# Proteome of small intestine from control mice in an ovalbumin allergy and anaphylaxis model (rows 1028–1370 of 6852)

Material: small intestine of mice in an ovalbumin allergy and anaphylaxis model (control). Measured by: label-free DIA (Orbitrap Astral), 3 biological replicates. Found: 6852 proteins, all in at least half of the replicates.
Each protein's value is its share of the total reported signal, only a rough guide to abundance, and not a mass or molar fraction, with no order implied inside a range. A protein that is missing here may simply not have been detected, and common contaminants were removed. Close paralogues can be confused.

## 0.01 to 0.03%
gene	name
Aars1	Alanine--tRNA ligase, cytoplasmic
Abcd3	ATP-binding cassette sub-family D member 3
Acaa1a	3-ketoacyl-CoA thiolase A, peroxisomal
Acad9	Complex I assembly factor ACAD9, mitochondrial
Acly	ATP-citrate synthase
Acot7	Cytosolic acyl coenzyme A thioester hydrolase
Acp6	Lysophosphatidic acid phosphatase type 6
Adgrg4	Adhesion G-protein coupled receptor G4
Adh1	Alcohol dehydrogenase 1
Adk	Adenosine kinase
Ahsa1	Activator of 90 kDa heat shock protein ATPase homolog 1
Ahsg	Alpha-2-HS-glycoprotein
Aimp2	Aminoacyl tRNA synthase complex-interacting multifunctional protein 2
Akr1b7	Aldo-keto reductase family 1 member B7
Alad	Delta-aminolevulinic acid dehydratase
Anp32e	Acidic leucine-rich nuclear phosphoprotein 32 family member E
Anxa1	Annexin A1
Anxa3	Annexin A3
Ap1b1	AP-1 complex subunit beta-1
Ap2a2	AP-2 complex subunit alpha-2
Apaf1	Apoptotic protease-activating factor 1
Apeh	Acylamino-acid-releasing enzyme
Apoh	Beta-2-glycoprotein 1
Arf6	ADP-ribosylation factor 6
Arfgef1	Brefeldin A-inhibited guanine nucleotide-exchange protein 1
Asah1	Acid ceramidase
Asl	Argininosuccinate lyase
Aspn	Asporin
Ass1	Argininosuccinate synthase
Atp2a3	Sarcoplasmic/endoplasmic reticulum calcium ATPase 3
Atp5mj	ATP synthase F(0) complex subunit j, mitochondrial
Atp6v1a	V-type proton ATPase catalytic subunit A
Bak1	Bcl-2 homologous antagonist/killer
Bcap31	B-cell receptor-associated protein 31
Bcl2l15	Bcl-2-like protein 15
Blvra	Biliverdin reductase A
Blvrb	Flavin reductase (NADPH)
Btnl2	Butyrophilin-like protein 2
Bub3	Mitotic checkpoint protein BUB3
Bzw1	eIF5-mimic protein 2
C2cd6	Cation channel sperm-associated targeting subunit tau
C3	Complement C3
Ca2	Carbonic anhydrase 2
Calu	Calumenin
Camk2d	Calcium/calmodulin-dependent protein kinase type II subunit delta
Capn1	Calpain-1 catalytic subunit
Capn2	Calpain-2 catalytic subunit
Capns1	Calpain small subunit 1
Caprin1	Caprin-1
Cars1	Cysteine--tRNA ligase, cytoplasmic
Casp1	Caspase-1
Casp8	Caspase-8
Cbr1	Carbonyl reductase [NADPH] 1
Cbx1	Chromobox protein homolog 1
Ccdc25	Coiled-coil domain-containing protein 25
Cd151	CD151 antigen
Cd81	CD81 antigen
Cd82	CD82 antigen
Celsr2	Cadherin EGF LAG seven-pass G-type receptor 2
Ces1c	Carboxylesterase 1C
Ces1d	Carboxylesterase 1D
Ces1f	Carboxylesterase 1F
Cfl2	Cofilin-2
Chaf1a	Chromatin assembly factor 1 subunit A
Chdh	Choline dehydrogenase, mitochondrial
Chmp4b	Charged multivesicular body protein 4b
Chp1	Calcineurin B homologous protein 1
Cirbp	Cold-inducible RNA-binding protein
Cisd1	CDGSH iron-sulfur domain-containing protein 1
Ckap4	Cytoskeleton-associated protein 4
Clic5	Chloride intracellular channel protein 5
Clptm1	Putative lipid scramblase CLPTM1
Clta	Clathrin light chain A
Cmbl	Carboxymethylenebutenolidase homolog
Cnnm4	Metal transporter CNNM4
Cnot8	CCR4-NOT transcription complex subunit 8
Cnpy2	Protein canopy homolog 2
Col4a2	Collagen alpha-2(IV) chain
Colgalt1	Procollagen galactosyltransferase 1
Coro7	Coronin-7
Cox7a1	Cytochrome c oxidase subunit 7A1, mitochondrial
Cpa1	Carboxypeptidase A1
Cpsf6	Cleavage and polyadenylation specificity factor subunit 6
Cpt1a	Carnitine O-palmitoyltransferase 1, liver isoform
Crk	Adapter molecule crk
Crppa	D-ribitol-5-phosphate cytidylyltransferase
Cse1l	Exportin-2
Csnk2b	Casein kinase II subunit beta
Cstb	Cystatin-B
Cth	Cystathionine gamma-lyase
Ctsc	Dipeptidyl peptidase 1
Cyfip1	Cytoplasmic FMR1-interacting protein 1
Cyp2d26	Cytochrome P450 2D26
Cyp4f14	Leukotriene-B4 omega-hydroxylase 3
Dars1	Aspartate--tRNA ligase, cytoplasmic
Dazap1	DAZ-associated protein 1
Defa24	Alpha-defensin 24
Dhrs7b	Dehydrogenase/reductase SDR family member 7B
Dhx15	ATP-dependent RNA helicase DHX15
Dnaja1	DnaJ homolog subfamily A member 1
Dnm2	Dynamin-2
Dpep1	Dipeptidase 1
Dpyd	Dihydropyrimidine dehydrogenase [NADP(+)]
Dsg2	Desmoglein-2
Dst	Dystonin
Dync1li1	Cytoplasmic dynein 1 light intermediate chain 1
Ech1	Delta(3,5)-Delta(2,4)-dienoyl-CoA isomerase, mitochondrial
Ehd1	EH domain-containing protein 1
Ehd4	EH domain-containing protein 4
Ehhadh	Peroxisomal bifunctional enzyme
Eif2s2	Eukaryotic translation initiation factor 2 subunit 2
Eif3d	Eukaryotic translation initiation factor 3 subunit D
Eif3i	Eukaryotic translation initiation factor 3 subunit I
Eif3k	Eukaryotic translation initiation factor 3 subunit K
Eif3l	Eukaryotic translation initiation factor 3 subunit L
Eif4a2	Eukaryotic initiation factor 4A-II
Eif4e	Eukaryotic translation initiation factor 4E
Eif4g1	Eukaryotic translation initiation factor 4 gamma 1
Elavl1	ELAV-like protein 1
Eln	Elastin
Eml4	Echinoderm microtubule-associated protein-like 4
Enpp7	Ectonucleotide pyrophosphatase/phosphodiesterase family member 7
Epb41	Protein 4.1
Eps8l3	Epidermal growth factor receptor kinase substrate 8-like protein 3
Etfdh	Electron transfer flavoprotein-ubiquinone oxidoreductase, mitochondrial
Ewsr1	RNA-binding protein EWS
Fahd1	Oxaloacetate tautomerase FAHD1, mitochondrial
Fam162a	Protein FAM162A
Fdps	Farnesyl pyrophosphate synthase
Fga	Fibrinogen alpha chain
Fis1	Mitochondrial fission 1 protein
Fkbp3	Peptidyl-prolyl cis-trans isomerase FKBP3
Fmo2	Dimethylaniline monooxygenase [N-oxide-forming] 2
Fntb	Protein farnesyltransferase subunit beta
Fuca1	Tissue alpha-L-fucosidase
Fuom	Fucose mutarotase
G3bp1	Ras GTPase-activating protein-binding protein 1
Gale	UDP-glucose 4-epimerase
Galnt4	Polypeptide N-acetylgalactosaminyltransferase 4
Gars1	Glycine--tRNA ligase
Gart	Trifunctional purine biosynthetic protein adenosine-3
Gfus	GDP-L-fucose synthase
Glg1	Golgi apparatus protein 1
Gnb1	Guanine nucleotide-binding protein G(I)/G(S)/G(T) subunit beta-1
Gng2	Guanine nucleotide-binding protein G(I)/G(S)/G(O) subunit gamma-2
Golm1	Golgi membrane protein 1
Gorasp2	Golgi reassembly-stacking protein 2
Grpel1	GrpE protein homolog 1, mitochondrial
Gspt1	Eukaryotic peptide chain release factor GTP-binding subunit ERF3A
Gsta3	Glutathione S-transferase A3
Gsta4	Glutathione S-transferase A4
Gstt1	Glutathione S-transferase theta-1
Gstt2	Glutathione S-transferase theta-2
Gstt3	Glutathione S-transferase theta-3
H2-Ab1	H-2 class II histocompatibility antigen, A beta chain
H2-Eb1	H-2 class II histocompatibility antigen, E-B beta chain
Hacd3	Very-long-chain (3R)-3-hydroxyacyl-CoA dehydratase 3
Hars1	Histidine--tRNA ligase, cytoplasmic
Heph	Hephaestin
Hk2	Hexokinase-2
Hnrnpll	Heterogeneous nuclear ribonucleoprotein L-like
Hsd17b10	3-hydroxyacyl-CoA dehydrogenase type-2
Hspa2	Heat shock-related 70 kDa protein 2
Ier3ip1	Immediate early response 3-interacting protein 1
Ilvbl	2-hydroxyacyl-CoA lyase 2
Isg15	Ubiquitin-like protein ISG15
Isoc1	Isochorismatase domain-containing protein 1
Isyna1	Inositol-3-phosphate synthase 1
Itgb6	Integrin beta-6
Itpa	Inosine triphosphate pyrophosphatase
Ivd	Isovaleryl-CoA dehydrogenase, mitochondrial
Kdm1a	Lysine-specific histone demethylase 1A
Khdrbs1	KH domain-containing, RNA-binding, signal transduction-associated protein 1
Kif5b	Kinesin-1 heavy chain
Kng1	Kininogen-1
Kpna4	Importin subunit alpha-3
Lamb1	Laminin subunit beta-1
Lamc1	Laminin subunit gamma-1
Lbr	Delta(14)-sterol reductase LBR
Lrpprc	Leucine-rich PPR motif-containing protein, mitochondrial
Lsm3	U6 snRNA-associated Sm-like protein LSm3
Lsm8	U6 snRNA-associated Sm-like protein LSm8
Ltbp4	Latent-transforming growth factor beta-binding protein 4
Map2k1	Dual specificity mitogen-activated protein kinase kinase 1
Mapk13	Mitogen-activated protein kinase 13
Mapre1	Microtubule-associated protein RP/EB family member 1
Mat2a	S-adenosylmethionine synthase isoform type-2
Mcam	Cell surface glycoprotein MUC18
Mien1	Migration and invasion enhancer 1
Mrpl15	Large ribosomal subunit protein uL15m
Mt-Cyb	Cytochrome b
Mug1	Murinoglobulin-1
Mydgf	Myeloid-derived growth factor
Naa15	N-alpha-acetyltransferase 15, NatA auxiliary subunit
Nap1l1	Nucleosome assembly protein 1-like 1
Napa	Alpha-soluble NSF attachment protein
Naxe	NAD(P)H-hydrate epimerase
Ndufa11	NADH dehydrogenase [ubiquinone] 1 alpha subcomplex subunit 11
Ndufa12	NADH dehydrogenase [ubiquinone] 1 alpha subcomplex subunit 12
Ndufa6	NADH dehydrogenase [ubiquinone] 1 alpha subcomplex subunit 6
Ndufaf7	Protein arginine methyltransferase NDUFAF7, mitochondrial
Ndufs5	NADH dehydrogenase [ubiquinone] iron-sulfur protein 5
Ndufs6	NADH dehydrogenase [ubiquinone] iron-sulfur protein 6, mitochondrial
Ndufs7	NADH dehydrogenase [ubiquinone] iron-sulfur protein 7, mitochondrial
Ndufv3	NADH dehydrogenase [ubiquinone] flavoprotein 3, mitochondrial
Nid1	Nidogen-1
Nipsnap2	Protein NipSnap homolog 2
Nit2	Omega-amidase NIT2
Nmi	N-myc-interactor
Noc3l	Nucleolar complex protein 3 homolog
Npl	N-acetylneuraminate lyase
Nqo1	NAD(P)H dehydrogenase [quinone] 1
Nsf	Vesicle-fusing ATPase
Numa1	Nuclear mitotic apparatus protein 1
Nup85	Nuclear pore complex protein Nup85
Nutf2	Nuclear transport factor 2
Ociad2	OCIA domain-containing protein 2
Otub1	Ubiquitin thioesterase OTUB1
Pacsin2	Protein kinase C and casein kinase substrate in neurons protein 2
Parp1	Poly [ADP-ribose] polymerase 1
Parva	Alpha-parvin
Pcca	Propionyl-CoA carboxylase alpha chain, mitochondrial
Pck2	Phosphoenolpyruvate carboxykinase [GTP], mitochondrial
Pcna	Proliferating cell nuclear antigen
Pdcd10	Programmed cell death protein 10
Pdlim5	PDZ and LIM domain protein 5
Pdp1	[Pyruvate dehydrogenase [acetyl-transferring]]-phosphatase 1, mitochondrial
Pdss1	All trans-polyprenyl-diphosphate synthase PDSS1
Pdxdc1	Pyridoxal-dependent decarboxylase domain-containing protein 1
Pdxk	Pyridoxal kinase
Pef1	Peflin
Pfas	Phosphoribosylformylglycinamidine synthase
Pfdn2	Prefoldin subunit 2
Pgghg	Protein-glucosylgalactosylhydroxylysine glucosidase
Plb1	Phospholipase B1, membrane-associated
Plgrkt	Plasminogen receptor (KT)
Plin3	Perilipin-3
Plpbp	Pyridoxal phosphate homeostasis protein
Plpp2	Phospholipid phosphatase 2
Pml	Protein PML
Pola1	DNA polymerase alpha catalytic subunit
Polr2j	DNA-directed RNA polymerase II subunit RPB11
Pon2	Serum paraoxonase/arylesterase 2
Postn	Periostin
Ppih	Peptidyl-prolyl cis-trans isomerase H
Ppp1r12b	Protein phosphatase 1 regulatory subunit 12B
Prdx3	Thioredoxin-dependent peroxide reductase, mitochondrial
Prkar2a	cAMP-dependent protein kinase type II-alpha regulatory subunit
Prkdc	DNA-dependent protein kinase catalytic subunit
Prmt1	Protein arginine N-methyltransferase 1
Prmt5	Protein arginine N-methyltransferase 5
Prpf8	Pre-mRNA-processing-splicing factor 8
Psmb2	Proteasome subunit beta type-2
Psmb3	Proteasome subunit beta type-3
Psmc1	26S proteasome regulatory subunit 4
Psmc6	26S proteasome regulatory subunit 10B
Psmd1	26S proteasome non-ATPase regulatory subunit 1
Psmd13	26S proteasome non-ATPase regulatory subunit 13
Psmd2	26S proteasome non-ATPase regulatory subunit 2
Psmd3	26S proteasome non-ATPase regulatory subunit 3
Psmd6	26S proteasome non-ATPase regulatory subunit 6
Ptgr1	Prostaglandin reductase 1
Puf60	Poly(U)-binding-splicing factor PUF60
Pygb	Glycogen phosphorylase, brain form
Rab10	Ras-related protein Rab-10
Rab1b	Ras-related protein Rab-1B
Raly	RNA-binding protein Raly
Rap1gap2	Rap1 GTPase-activating protein 2
Reep3	Receptor expression-enhancing protein 3
Reep6	Receptor expression-enhancing protein 6
Reg3g	Regenerating islet-derived protein 3-gamma
Rnh1	Ribonuclease inhibitor
Rpl22l1	Ribosomal protein eL22-like 1
Rplp1	Large ribosomal subunit protein P1
Rras	Ras-related protein R-Ras
Rrp1	Ribosomal RNA processing protein 1 homolog A
Rtcb	RNA-splicing ligase RtcB homolog
Ruvbl1	RuvB-like 1
Sdhc	Succinate dehydrogenase cytochrome b560 subunit, mitochondrial
Sdr39u1	Epimerase family protein SDR39U1
Sec14l2	SEC14-like protein 2
Sec23b	Protein transport protein Sec23B
Sec23ip	SEC23-interacting protein
Selenom	Selenoprotein M
Sephs1	Selenide, water dikinase 1
Septin11	Septin-11
Septin2	Septin-2
Septin5	Septin-5
Serpina1c	Alpha-1-antitrypsin 1-3
Serpinh1	Serpin H1
Sf1	Splicing factor 1
Sf3a1	Splicing factor 3A subunit 1
Sfxn1	Sideroflexin-1
Sh3bgrl	Adapter Sh3bgrl
Sh3bgrl3	SH3 domain-binding glutamic acid-rich-like protein 3
Shmt1	Serine hydroxymethyltransferase, cytosolic
Slc15a1	Solute carrier family 15 member 1
Slc16a7	Monocarboxylate transporter 2
Slc25a1	Tricarboxylate transport protein, mitochondrial
Slc25a10	Mitochondrial dicarboxylate carrier
Slmap	Sarcolemmal membrane-associated protein
Smarcc1	SWI/SNF complex subunit SMARCC1
Snrpa	U1 small nuclear ribonucleoprotein A
Snx2	Sorting nexin-2
Soat2	Sterol O-acyltransferase 2
Srsf2	Serine/arginine-rich splicing factor 2
St3gal4	CMP-N-acetylneuraminate-beta-galactosamide-alpha-2,3-sialyltransferase 4
Stat1	Signal transducer and activator of transcription 1
Stat5a	Signal transducer and activator of transcription 5A
Stmn1	Stathmin
Strap	Serine-threonine kinase receptor-associated protein
Sugt1	Protein SGT1 homolog
Sult2b1	Sulfotransferase 2B1
Tbxas1	Thromboxane-A synthase
Thop1	Thimet oligopeptidase
Timm44	Mitochondrial import inner membrane translocase subunit TIM44
Tm6sf2	Transmembrane 6 superfamily member 2
Tm9sf3	Transmembrane 9 superfamily member 3
Tmed9	Transmembrane emp24 domain-containing protein 9
Tmem14c	Transmembrane protein 14C
Tmem33	Transmembrane protein 33
Tomm5	Mitochondrial import receptor subunit TOM5 homolog
Top2b	DNA topoisomerase 2-beta
Tpk1	Thiamine pyrophosphokinase 1
Tpp2	Tripeptidyl-peptidase 2
Tra2b	Transformer-2 protein homolog beta
Tsn	Translin
Tubb4a	Tubulin beta-4A chain
U2af2	Splicing factor U2AF 65 kDa subunit
Uap1l1	UDP-N-acetylhexosamine pyrophosphorylase-like protein 1
Uckl1	Uridine-cytidine kinase-like 1
Ufd1	Ubiquitin recognition factor in ER-associated degradation protein 1
Ugt1a1	UDP-glucuronosyltransferase 1A1
Upp1	Uridine phosphorylase 1
Uso1	General vesicular transport factor p115
Usp14	Ubiquitin carboxyl-terminal hydrolase 14
Usp5	Ubiquitin carboxyl-terminal hydrolase 5
Vps13b	Intermembrane lipid transfer protein VPS13B
Vwa5a	von Willebrand factor A domain-containing protein 5A
Wdr74	WD repeat-containing protein 74
Ythdf1	YTH domain-containing family protein 1
Znf207	BUB3-interacting and GLEBS motif-containing protein ZNF207
Znfx1	NFX1-type zinc finger-containing protein 1